## Candida albicans FOX3 (acetyl-CoA C-acyltransferase)

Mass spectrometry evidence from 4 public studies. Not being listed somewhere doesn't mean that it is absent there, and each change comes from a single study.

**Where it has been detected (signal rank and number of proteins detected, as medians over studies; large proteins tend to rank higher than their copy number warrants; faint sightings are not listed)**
• cultured cells	no. 1100 of 3800 (2 studies, 320 to 1900)
• bone marrow-derived macrophages (Mus musculus with Candida albicans)	no. 4800 of 9300 (1 study)

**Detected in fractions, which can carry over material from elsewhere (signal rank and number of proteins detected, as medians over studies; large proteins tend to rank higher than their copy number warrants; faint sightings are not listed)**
• cultured cells, mitochondria	no. 130 of 2000 (1 study)